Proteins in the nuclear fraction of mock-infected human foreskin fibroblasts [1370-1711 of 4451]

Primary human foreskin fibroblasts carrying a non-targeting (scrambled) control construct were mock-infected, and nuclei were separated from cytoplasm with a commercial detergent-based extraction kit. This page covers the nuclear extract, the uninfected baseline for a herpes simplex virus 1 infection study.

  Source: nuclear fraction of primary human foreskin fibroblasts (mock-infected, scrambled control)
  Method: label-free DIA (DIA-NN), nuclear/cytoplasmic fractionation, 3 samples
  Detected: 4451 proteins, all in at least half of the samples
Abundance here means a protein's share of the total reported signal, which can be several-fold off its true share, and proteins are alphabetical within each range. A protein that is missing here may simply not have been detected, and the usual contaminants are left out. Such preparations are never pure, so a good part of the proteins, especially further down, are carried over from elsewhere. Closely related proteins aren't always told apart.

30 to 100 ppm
gene_name	annotated_in
ABCC4	basolateral cell membrane and apical cell membrane
ABCD1	peroxisome and mitochondrion
ACBD5	peroxisome
ADD1	cytoplasm and cytoskeleton
ADD3	cytoplasm and cytoskeleton
ADGB	cell projection and cilium
AHNAK2	nucleus
AMOTL2	recycling endosome and cytoplasm
ANXA6	cytoplasm and melanosome
ARF4	Golgi and membrane
ARID1B	nucleus
ARMC10	endoplasmic reticulum and mitochondrion
ARMCX1	mitochondrion
ATAD1	mitochondrion and peroxisome
ATP11C	cell membrane and endoplasmic reticulum
ATP13A1	endoplasmic reticulum
ATP5MF	mitochondrion
ATP5PD	mitochondrion
B3GALT6	Golgi
BCAP31	endoplasmic reticulum
BOD1L1	chromosome
C19orf47	
C1QBP	mitochondrion and nucleus
CAND1	cytoplasm and nucleus
CAPN2	cytoplasm and cell membrane
CAVIN2	cytoplasm and cytosol
CBX6	nucleus and chromosome
CCDC12	
CCDC127	
CCN1	secreted
CD55	cell membrane and secreted
CDC23	
CEBPB	nucleus and cytoplasm
CELF1	nucleus and cytoplasm
CENPB	nucleus and chromosome
CFAP45	cytoplasm and cytoskeleton
CHAMP1	nucleus and chromosome
CHD3	nucleus and pml body
CHLSN	secreted
CHMP4B	cytoplasm and cytosol
CIP2A	cytoplasm and chromosome
CLDN11	cell junction and tight junction
CMSS1	
CMTM6	cell membrane and early endosome membrane
COL18A1	secreted and extracellular space
COPS3	cytoplasm and nucleus
CPSF6	nucleus and nucleoplasm
CSTB	cytoplasm and nucleus
CTR9	nucleus
CUL5	nucleus
DAB2	cytoplasm and cytoplasmic vesicle
DARS1	cytoplasm and cytosol
DCTN2	cytoplasm and cytoskeleton
DDAH1	
DDAH2	cytoplasm and mitochondrion
DDX1	nucleus and cytoplasm
DHX37	nucleus and nucleolus
DMD/UTRN	cell membrane and sarcolemma
DNAJC10	endoplasmic reticulum
DNMT1	nucleus
DOCK7	cell projection and axon
DPYSL2	cytoplasm and cytosol
DSP	cell junction and desmosome
DYNLL2	cytoplasm and cytoskeleton
EIF2AK2	cytoplasm and nucleus
EIF2S3	cytoplasm and cytosol
EIF3I	cytoplasm
EIF3K	nucleus and cytoplasm
EMC2	endoplasmic reticulum
EMC8	endoplasmic reticulum
EPB41L3	cytoplasm and cytoskeleton
ERMP1	endoplasmic reticulum
ESF1	nucleus and nucleolus
ESYT1	endoplasmic reticulum and cell membrane
FAF2	cytoplasm and lipid droplet
FAM3C	secreted and cytoplasmic vesicle
FBXO42	
FKBP1A	cytoplasm and cytosol
FKRP	Golgi and secreted
FLII	nucleus and cytoplasm
FMR1	cytoplasm and cytoplasmic ribonucleoprotein granule
FSCN1	cytoplasm and cytosol
G3BP1	cytoplasm and cytosol
GALNS	lysosome
GBF1	Golgi and endoplasmic reticulum
GHITM	mitochondrion
GID8	cytoplasm and nucleus
GLIPR1	membrane
GMNN	cytoplasm and nucleus
GNB4	
GOLGA3	cytoplasm and Golgi
GOLGB1	Golgi
GORASP2	Golgi and endoplasmic reticulum
GRSF1	mitochondrion and cytoplasm
GSK3B	cytoplasm and nucleus
GTF3C1	nucleus
GTF3C5	nucleus
HGSNAT	lysosome
HIC1	nucleus
HIRA	nucleus and pml body
HLA-A	cell membrane and endoplasmic reticulum
HMOX1	endoplasmic reticulum
HS2ST1	Golgi
HSPE1	mitochondrion
HUWE1	cytoplasm and nucleus
IFITM3/IFITM2	cell membrane and late endosome membrane
IGF2BP3	nucleus and cytoplasm
IKBIP	endoplasmic reticulum
INTS10	nucleus
INTS8	nucleus and chromosome
ITSN1	endomembrane system and synapse
JUP	cell junction and adherens junction
KAT7	nucleus and chromosome
KDM2B	nucleus and nucleolus
KGD4	mitochondrion
KIAA2013	membrane
KMT2A	nucleus
KPNA1	cytoplasm and nucleus
KPNA4	cytoplasm and nucleus
LAMP1	lysosome and endosome membrane
LAMP2	lysosome and endosome membrane
LARP1	cytoplasm and cytoplasmic granule
LCP1/PLS3	cytoplasm and cytoskeleton
LGALS8	cytoplasmic vesicle and cytoplasm
LMAN1	endoplasmic reticulum and Golgi
MACF1	cytoplasm and cytoskeleton
MAGT1	cell membrane and endoplasmic reticulum
MAN1A2	Golgi
MAPK1	cytoplasm and cytoskeleton
MARS1	cytoplasm and cytosol
MBNL2/MBNL1	nucleus and cytoplasm
MEAK7	membrane and cytoplasm
MECP2	nucleus
MED1	nucleus
MED12	nucleus
MED23	nucleus
MED8	nucleus
MELTF	cell membrane
MFGE8	membrane and secreted
MGAT4B	Golgi
MPHOSPH8	nucleus and chromosome
MSI2	cytoplasm
MTHFD1	cytoplasm
MYO1E	cytoplasm and cytoskeleton
MYO5A	
NAGK	
NBN	nucleus and chromosome
NCOR2	nucleus
NDC1	nucleus and nuclear pore complex
NDUFA11	mitochondrion
NDUFA9	mitochondrion
NDUFB10	mitochondrion
NDUFB6	mitochondrion
NDUFS8	mitochondrion
NFYC	nucleus
NHLRC3	secreted
NIBAN2	cytoplasm and cytosol
NIPBL	nucleus and chromosome
NOL8	nucleus and nucleolus
NSF	cytoplasm
NUCKS1	nucleus and chromosome
OPA1	mitochondrion
OPA3	mitochondrion
OSTC	endoplasmic reticulum and membrane
PALS1	Golgi and cell membrane
PAXBP1	nucleus
PDCD6IP	cytoplasm and cytosol
PDGFRB	cell membrane and cytoplasmic vesicle
PHF3	
PHGDH	
PIK3C2A	cell membrane and cytoplasmic vesicle
PLCD3	membrane and cytoplasm
PLOD1	rough endoplasmic reticulum membrane
PLOD3	rough endoplasmic reticulum and endoplasmic reticulum
PLPP1	cell membrane and apical cell membrane
POLR1E	nucleus and nucleolus
POLR2D	nucleus
PPP1R8	nucleus and cytoplasm
PPWD1	nucleus
PRKDC	nucleus and nucleolus
PRMT5	cytoplasm and nucleus
PRPF38A	nucleus
PSIP1	nucleus
PSMB8	cytoplasm and nucleus
PSME3	nucleus and cytoplasm
PTDSS1	endoplasmic reticulum
PURB	nucleus
PXDN	secreted and extracellular space
RAB11B	recycling endosome membrane and cytoplasmic vesicle
RAB6A	Golgi and cytoplasmic vesicle
RAD23B	nucleus and cytoplasm
RALB	cell membrane and midbody
RBBP6	nucleus and nucleolus
RBM15	nucleus and nucleoplasm
RBM3	nucleus and cytoplasm
RBM45	cytoplasm and nucleus
RCN3	endoplasmic reticulum
RCOR1	nucleus
RCOR3	nucleus
RFC2	nucleus
RFC4	nucleus
RFTN1	cell membrane and cytoplasm
RGMB	cell membrane and membrane raft
RING1	nucleus
RNH1	cytoplasm and nucleus
ROCK2	cytoplasm and cell membrane
RPL36A/RPL36AL	cytoplasm
RPL36AL	cytoplasm
RPS6KA3	nucleus and cytoplasm
RREB1	nucleus
RTCB	nucleus and cytoplasm
SAP30L	nucleus and nucleolus
SART3	nucleus and nucleoplasm
SCAF8	nucleus
SEC22B	endoplasmic reticulum and Golgi
SEC61G	endoplasmic reticulum
SEPTIN2	cytoplasm and cytoskeleton
SEPTIN7	cytoplasm and chromosome
SIPA1L1	cytoplasm and cytoskeleton
SKIC8	nucleus and cytoplasm
SLC7A1	cell membrane
SMC5	nucleus and chromosome
SOAT1	endoplasmic reticulum
SPATS2L	cytoplasm and nucleus
SPOUT1	cytoplasm and cytoskeleton
SQOR	mitochondrion
SRBD1	
SRCAP	nucleus
STT3B	endoplasmic reticulum
SUDS3	nucleus
SUPT4H1	nucleus
SURF4	endoplasmic reticulum and Golgi
SYF2	nucleus
SYNM	cytoplasm and cytoskeleton
TAF6	nucleus
TAGLN	cytoplasm
TBL1XR1	nucleus
TCF20	nucleus
TES	cytoplasm and cell junction
TFAM	mitochondrion
TKT	
TM9SF2	endosome membrane and Golgi
TMCO1	endoplasmic reticulum and Golgi
TMEM126A	mitochondrion
TMEM185B	membrane
TMEM205	membrane
TMEM214	endoplasmic reticulum
TMEM237	membrane and cell projection
TOX4	nucleus and chromosome
TRAM1	endoplasmic reticulum
TRIM27	nucleus and cytoplasm
TRIOBP	nucleus and cytoplasm
TRRAP	nucleus
TUBB4B	cytoplasm and cytoskeleton
UBE2M	
UBTD2/UBTD1	cytoplasm
UCHL1	cytoplasm and endoplasmic reticulum
UFL1	endoplasmic reticulum and cytoplasm
UFM1	nucleus and cytoplasm
UGGT1	endoplasmic reticulum
UQCRC1	mitochondrion
UQCRFS1	mitochondrion
USP7	nucleus and cytoplasm
VAMP2/VAMP3	cytoplasmic vesicle and secretory vesicle
VAPB	endoplasmic reticulum
VPS26A	cytoplasm and endosome membrane
WFS1	endoplasmic reticulum and cytoplasmic vesicle
WLS	Golgi and cytoplasmic vesicle membrane
YIF1A	endoplasmic reticulum and Golgi
YME1L1	mitochondrion
ZBTB2	nucleus
ZCRB1	nucleus and nucleoplasm
ZNF207	nucleus and chromosome

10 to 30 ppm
gene	annotated_in
AGTRAP	endoplasmic reticulum and Golgi
ALDOA	cytoplasm and myofibril
ANAPC7	cytoplasm and cytoskeleton
AP1M1	Golgi and cytoplasmic vesicle
ARF1	Golgi and synapse
ARF6	cytoplasm and cytosol
B4GALT7	Golgi
C1GALT1	membrane
CAPNS1	cytoplasm and cell membrane
CENPC	nucleus and chromosome
CLINT1	cytoplasm and perinuclear region
COPA	cytoplasm and Golgi
COPB2	cytoplasm and cytosol
COTL1	cytoplasm and cytoskeleton
CSRP2	nucleus
CTCF	nucleus and nucleoplasm
CYB5R1	membrane
DHX30	cytoplasm and mitochondrion
EMC7	endoplasmic reticulum
ERP44	endoplasmic reticulum
FKBP10	endoplasmic reticulum
G6PD	cytoplasm and cytosol
GBA1	lysosome
GOLM2	membrane
HNRNPLL	
INTS14	nucleus
INTS7	nucleus and chromosome
KCTD10	nucleus
KRI1	
LARS1	cytoplasm
LGALS7	cytoplasm and nucleus
MAP4	cytoplasm and cytoskeleton
MED15	cytoplasm and nucleus
MIOS	lysosome
MORF4L2	nucleus
MTX3	mitochondrion
MYO9B	cytoplasm and cell cortex
NBR1	cytoplasm and cytoplasmic vesicle
NDUFS7	mitochondrion
NRF1	nucleus
NUP42	nucleus and nuclear pore complex
OSBPL8	endoplasmic reticulum and nucleus
PA2G4	cytoplasm and nucleus
PCOLCE	secreted
PGK1	cytoplasm and cytosol
PNPLA8	endoplasmic reticulum and mitochondrion
PPIG	nucleus
PRDM2	nucleus
QSOX2	membrane and secreted
RARS1	cytoplasm and cytosol
RBM26	
RPP14	nucleus and nucleolus
SEPTIN6/SEPTIN11	cytoplasm and cytoskeleton
SETD1A	nucleus and chromosome
SHMT2	mitochondrion and cytoplasm
SLC1A4	membrane and melanosome
SMARCD3	nucleus
SNRNP27	nucleus
STAU1	cytoplasm and rough endoplasmic reticulum
TJP2	cell junction and adherens junction
TPP2	cytoplasm and nucleus
TTF1	nucleus and nucleolus
UBA1	cytoplasm and mitochondrion
UQCRC2	mitochondrion
WIZ	nucleus
ZMYND11	nucleus and chromosome
ZNF148	nucleus
ZNF446	nucleus
ZNF644	nucleus